## Vps39 Vam6/Vps39-like protein in Mus musculus [Q8R5L3]

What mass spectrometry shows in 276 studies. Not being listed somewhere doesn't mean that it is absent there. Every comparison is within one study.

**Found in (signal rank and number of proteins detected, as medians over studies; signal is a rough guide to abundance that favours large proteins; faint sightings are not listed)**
B16-F10 cells  no. 1400 of 7400 (1 study)
B cells  no. 1500 of 6800 (2 studies, 810 to 2100)
IMG microglial cells  no. 1900 of 7700 (2 studies, 1400 to 2300)
nucleus pulposus  no. 1500 of 4300 (1 study)
bone marrow-derived macrophages  no. 1700 of 5600 (10 studies, middle half 1500 to 1800)
preosteoclasts  no. 1700 of 5600 (1 study)
thalamus  no. 2100 of 8800 (1 study)
circle of Willis  no. 1500 of 4000 (1 study)
alveolar macrophages  no. 1500 of 4000 (1 study)
ML-1 cells  no. 2000 of 7000 (1 study)
cultured microglia  no. 2100 of 7000 (1 study)
spleen B cells  no. 1900 of 5900 (2 studies, 1800 to 1900)
full-grown oocytes  no. 1600 of 4200 (1 study)
N9 microglia  no. 2000 of 6300 (1 study)
podocytes  no. 2200 of 7400 (1 study)
Hoxb8-derived macrophages  no. 1900 of 5100 (2 studies)
gonadal white adipocytes  no. 2300 of 7600 (1 study)
macrophages  no. 2000 of 5500 (2 studies, 1900 to 2000)
splenic red pulp macrophages  no. 2200 of 6400 (1 study)
activated B cells  no. 2400 of 7800 (2 studies, 1800 to 3000)
spinal cord stem cell cultures  no. 2000 of 4900 (1 study)
activated CD4+ T cells  no. 2000 of 4600 (2 studies, 1500 to 2400)
immortalized bone marrow-derived macrophages  no. 2100 of 5400 (2 studies, 2000 to 2300)
blood progenitor cells  no. 2700 of 8300 (1 study)
peritoneal macrophages  no. 2500 of 6800 (1 study)
B16 cells  no. 2300 of 5600 (1 study)
spleen  no. 2800 of 8100 (7 studies, 1700 to 5400)
microglia  no. 2400 of 6000 (9 studies, middle half 1900 to 3400)
cortical astrocytes  no. 2500 of 6500 (1 study)
AML cells  no. 2300 of 5600 (1 study)
liver sinusoidal endothelial cells  no. 2500 of 6500 (1 study)
mini-oocytes  no. 2400 of 6000 (1 study)
reticulocytes  no. 1600 of 2500 (1 study)
BV-2 cells  no. 2700 of 7100 (2 studies, 1700 to 3800)
osteoclasts  no. 1900 of 3400 (1 study)
Hoxb8-derived neutrophils  no. 2100 of 3900 (1 study)
MutuDC cells  no. 2700 of 6400 (1 study)
pancreatic islets  no. 3100 of 8500 (2 studies, 2900 to 3300)
spinal cord macrophages  no. 3100 of 8400 (1 study)
forebrain  no. 3000 of 7600 (1 study)
prefrontal cortex  no. 2600 of 5500 (2 studies, 2100 to 3000)
immortalized macrophages  no. 2500 of 4900 (1 study)
cerebral cortex  no. 3000 of 6900 (6 studies, 2300 to 4000)
astrocytes  no. 3000 of 6800 (2 studies, 2000 to 3900)
bone marrow neutrophils  no. 2300 of 4200 (1 study)
hepatoma cells  no. 3300 of 8600 (1 study)
liver endothelial cells  no. 2300 of 4100 (1 study)
naive CD4+ T cells  no. 2400 of 4200 (2 studies, 2200 to 2500)
mast cells  no. 3000 of 6600 (1 study)
glomeruli  no. 3600 of 9700 (1 study)
brain  no. 2900 of 6000 (22 studies, middle half 2500 to 3200)
RAW264.7 cells  no. 2700 of 5300 (3 studies, 2600 to 2900)
lung neutrophils  no. 2400 of 4200 (1 study)
fibroblasts  no. 3400 of 7900 (1 study)
bEnd.3 cells  no. 2800 of 5300 (2 studies, 2700 to 2800)
cultured hippocampal neurons  no. 2500 of 4400 (1 study)
lung tumor  no. 2900 of 5500 (1 study)
marginal zone B cells  no. 2700 of 4900 (1 study)
splenic marginal zone B cells  no. 2700 of 4900 (1 study)
retina  no. 3000 of 5900 (2 studies, 2900 to 3100)
hippocampal neurons  no. 3300 of 7300 (2 studies, 2600 to 4100)
brown adipose tissue  no. 3100 of 6300 (2 studies, 1900 to 4300)
right ventricle  no. 2700 of 4900 (1 study)
cortico-hippocampal neurons  no. 2500 of 4000 (1 study)
spermatogonia  no. 3400 of 7300 (1 study)
heart left ventricle  no. 2800 of 5100 (2 studies, 2300 to 3400)
visceral adipose tissue  no. 3700 of 8700 (1 study)
forebrain excitatory neurons  no. 2700 of 4700 (1 study)
T cells  no. 3300 of 6800 (2 studies, 3100 to 3500)
late 1-cell embryo  no. 2900 of 5200 (2 studies, 2400 to 3400)
NSC-34 cells  no. 3200 of 6300 (1 study)
Th2 cells  no. 3400 of 7200 (2 studies, 2700 to 4200)
kidney glomerulus  no. 3800 of 8800 (1 study)
midbrain  no. 2900 of 5100 (1 study)
striatum  no. 3300 of 6500 (5 studies, 1900 to 4100)
muscle stem cells  no. 3400 of 6900 (1 study)
liver-recruited macrophages  no. 2800 of 4600 (1 study)
spermatocytes  no. 3500 of 7000 (1 study)
BMA3.1A7 cells  no. 3100 of 5500 (1 study)
liver  no. 3500 of 7000 (20 studies, middle half 3000 to 4200)
left ventricle  no. 3000 of 5100 (2 studies, 2700 to 3200)
subcutaneous adipose tissue  no. 3900 of 8700 (1 study)
kidney  no. 3400 of 6600 (4 studies, 2800 to 3800)
cortical neurons  no. 3200 of 5800 (6 studies, 2200 to 3500)
MH22a cells  no. 3300 of 6300 (1 study)
CD4+ T cells  no. 3500 of 7100 (3 studies, 2900 to 5300)
embryo head  no. 3600 of 7400 (1 study)
cerebellum  no. 3500 of 6700 (4 studies, 3200 to 4100)
ovary  no. 3800 of 7900 (1 study)
paw skin  no. 3600 of 6900 (2 studies, 3100 to 4000)
heart  no. 3100 of 5300 (4 studies, 2000 to 4100)
tenocytes  no. 3400 of 6200 (1 study)
CGR8 cells  no. 3300 of 6000 (1 study)
MII oocytes  no. 3100 of 5200 (2 studies, 2700 to 3500)
neural retina  no. 3400 of 6200 (2 studies, 3300 to 3600)
hypothalamus  no. 3600 of 6700 (4 studies, 3000 to 4400)
Ba/F3 cells  no. 3200 of 5300 (2 studies, 2700 to 3700)
hippocampus  no. 3300 of 5800 (15 studies, middle half 3100 to 3500)
cancer-associated fibroblasts  no. 3300 of 5500 (1 study)
pericytes  no. 3100 of 5000 (1 study)
oocytes  no. 3000 of 4700 (2 studies, 2200 to 3800)
sciatic nerve  no. 3700 of 7000 (3 studies, 3300 to 4100)
round spermatids  no. 3700 of 7000 (1 study)
naive CD8+ T cells  no. 2900 of 4300 (1 study)
dorsal root ganglion  no. 3900 of 7900 (3 studies, 2900 to 4000)
γδT17 cells  no. 3500 of 6100 (1 study)
MEF cells  no. 3200 of 5100 (1 study)
lymph node T cells  no. 3800 of 7000 (1 study)
intestinal epithelial cells  no. 3900 of 7300 (1 study)
blood myeloid cells  no. 3500 of 6000 (1 study)
peritoneal exudate cells  no. 3100 of 4700 (1 study)
adipose tissue  no. 3700 of 6500 (1 study)
brain endothelial cells  no. 3700 of 6400 (2 studies, 2700 to 4600)
thymus  no. 4100 of 7900 (2 studies, 3600 to 4600)
embryonic stem cells  no. 3900 of 7200 (7 studies, 3300 to 4500)
cytotoxic T cells  no. 3800 of 6700 (4 studies, 3500 to 3900)
embryonic fibroblasts  no. 3900 of 6900 (11 studies, middle half 3100 to 4100)
lung  no. 3900 of 7000 (7 studies, 3400 to 4600)
Hoxb8 progenitor cells  no. 3200 of 4800 (1 study)
hepatocytes  no. 4000 of 7100 (2 studies, 3500 to 4400)
J774A.1 cells  no. 3600 of 5900 (1 study)
subcutaneous white adipose tissue  no. 3900 of 6900 (2 studies, 3600 to 4200)
pancreatic cancer cells  no. 4100 of 7100 (1 study)
testis  no. 4100 of 7200 (5 studies, 2300 to 5500)
MIN6 cells  no. 4400 of 8300 (1 study)
CD8+ T cells  no. 4000 of 6800 (9 studies, middle half 3400 to 4100)
bone marrow  no. 4300 of 7600 (2 studies, 4000 to 4600)
colon epithelial cells  no. 4200 of 7300 (2 studies, 3700 to 4700)
diaphragm  no. 3900 of 6100 (1 study)
nucleus accumbens  no. 3700 of 5400 (1 study)
Neuro-2a cells  no. 4300 of 7200 (2 studies, 3400 to 5200)
bone marrow inflammatory monocytes  no. 4100 of 6700 (1 study)
primary neurons  no. 4800 of 9200 (1 study)
Hepa 1-6 cells  no. 4400 of 7800 (1 study)
C2C12 cells  no. 4300 of 7200 (1 study)
glomerulus  no. 4300 of 7200 (2 studies, 3400 to 5200)
NIH-3T3 cells  no. 4200 of 6800 (1 study)
stomach  no. 4600 of 7700 (1 study)
colon  no. 5000 of 8800 (3 studies, 2000 to 6600)
hematopoietic progenitor cells  no. 4300 of 6600 (1 study)
pancreas  no. 4800 of 7400 (2 studies, 4200 to 5500)
thoracic aorta  no. 5100 of 7900 (1 study)
somites  no. 5100 of 7800 (1 study)
anterior presomitic mesoderm  no. 5200 of 7800 (1 study)

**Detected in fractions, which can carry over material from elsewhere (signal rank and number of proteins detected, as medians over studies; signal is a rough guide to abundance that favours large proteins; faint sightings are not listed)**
brain endothelial cells, extracellular vesicles  no. 840 of 4900 (1 study)
cerebral cortex, synaptosomes  no. 1500 of 8100 (1 study)
hippocampus, synaptosomes  no. 1600 of 8100 (1 study)
bone marrow, membranes  no. 2500 of 8900 (1 study)
cerebral cortex, cytosol  no. 2400 of 8200 (1 study)

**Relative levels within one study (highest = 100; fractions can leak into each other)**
BV-2 cells 100, cultured microglia 66, microglia 19
fractions of 4T1 cells: blebbisomes 100, large extracellular vesicles 84, small extracellular vesicles 73, 2800 g pellet 61, down to motile vesicles 46

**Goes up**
Ant2 knockout vs wild type, in CD8 T cells from spleen of mice: quantified only in Ant2 knockout (n=5)
day 4 neutrophils vs day 0 progenitors, control cells, in neutrophils differentiated from mouse Hoxb8 cells for 4 days vs mouse Hoxb8 cell-derived progenitors, before differentiation: 2.4x (n=3)
liver-specific Lonp1 knockout vs wild type, in liver of mice: 1.6x (n=3)
32 °C vs 37 °C, both in 350 mOsm/l medium, in quiescent primary lung fibroblasts from mice, grown to confluence in culture: 1.8x (n=2)
IgE, IL-4 and IL-33 vs untreated, in cultured primary mouse mast cells: 1.6x (n=4)
postnatal day 15 vs day 10, in oocytes isolated from mouse ovaries: 1.7x (n=6)
IFN-γ and LPS (24 h) vs untreated, in mouse RAW264.7 macrophage cell line: 2.6x (n=3, technical repeats)
IL-4 (48 h) vs untreated, in mouse RAW264.7 macrophage cell line: 2.1x (n=3, technical repeats)
Mov10l1 conditional knockout vs littermate control, in testes of adult mice: 2.6x (n=5)

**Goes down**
activated vs naive, in primary B cells from mouse lymph nodes: 2x (n=3)
LPS and IL-4 (24 h) vs naive, in CD19+ B cells sorted from lymph nodes of adult C57BL/6 mice: 1.8x (n=3)
anti-CD40 (40 h) vs naive, in B cells purified from lymph nodes of adult C57BL/6 mice: 1.6x (n=3)
anti-CD40 + IL-4 (40 h) vs naive, in B cells purified from lymph nodes of adult C57BL/6 mice: 2x (n=3)
anti-IgM (40 h) vs naive, in B cells purified from lymph nodes of adult C57BL/6 mice: 1.8x (n=3)
anti-IgM + anti-CD40 (40 h) vs naive, in B cells purified from lymph nodes of adult C57BL/6 mice: 2.1x (n=3); this study has 2 more such comparisons
wild-type C. rodentium-attached cells (6 dpi) vs uninfected, in EpCAM+ colonic epithelial cells sorted from distal colon of C57BL/6 mice: 1.3x (n=3)
96 h vs 0 h, in mouse embryonic stem cell-derived gastruloids: 1.9x (n=3)
heterozygous Chchd10 mutant knock-in vs wild type, in heart tissue of mice: 1.4x (n=4)
LPS (6 h) vs untreated, in immortalized mouse macrophages (wild type): 2.2x (n=3)
LPS (24 h) vs untreated, in immortalized mouse macrophages (wild type): 1.6x (n=3)
LPS (6 h) vs untreated, in MARCKS knockout cells, in immortalized mouse macrophages with CRISPR MARCKS knockout: 1.7x (n=3)
LPS (24 h) vs untreated, in MARCKS knockout cells, in immortalized mouse macrophages with CRISPR MARCKS knockout: 2.1x (n=3)
4F mini-oocytes (day 21) vs in vivo fully grown oocytes, in oocyte-like cells (mini-oocytes) induced in culture from mouse embryonic stem cells vs fully grown oocytes collected from ovaries of mice: 1.8x (n=3)
8F mini-oocytes (day 21) vs in vivo fully grown oocytes, in oocyte-like cells (mini-oocytes) induced in culture from mouse embryonic stem cells vs fully grown oocytes collected from ovaries of mice: 1.7x (n=3)

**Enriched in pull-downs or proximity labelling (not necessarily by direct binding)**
LysoTag lysosome IP vs mock IP, wild-type VPS35, in anti-HA pull-downs from immortalized mouse embryonic fibroblasts: 12x (n=6)
LysoTag lysosome IP vs mock IP, VPS35 D620N, in anti-HA pull-downs from immortalized mouse embryonic fibroblasts: 16x (n=6)
LysoTag lysosome IP vs mock IP, in anti-HA pull-downs from homozygous VPS35 D620N knock-in mouse embryonic fibroblasts: 7.7x (n=6)
TMEM192-3xHA anti-HA LysoIP vs untagged background, cells without human APOE, in anti-HA lysosome immunoprecipitates from mouse Neuro-2a neuroblastoma cells: 9.5x (n=3)
TMEM192-3xHA anti-HA LysoIP vs untagged background, cells expressing human APOE4, in anti-HA lysosome immunoprecipitates from mouse Neuro-2a neuroblastoma cells: 9.1x (n=3)
BIN1 isoform 1-TurboID vs cytosolic TurboID proximity labeling, in streptavidin pull-downs of TurboID-biotinylated proteins from mouse N2a neuroblastoma cells stably expressing TurboID, labelled with 50 µM biotin for 30 min: 3.4x (n=3)

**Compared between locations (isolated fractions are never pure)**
MoVes vs large EVs, in extracellular vesicles from mouse 4T1 breast cancer cells: 2.1x lower (n=3)
kidney vs brain, in Mus musculus: 2.4x higher (n=2)
liver vs brain, in Mus musculus: 2.7x higher (n=2)
liver vs brain, in Mus musculus: 1.5x lower (n=2)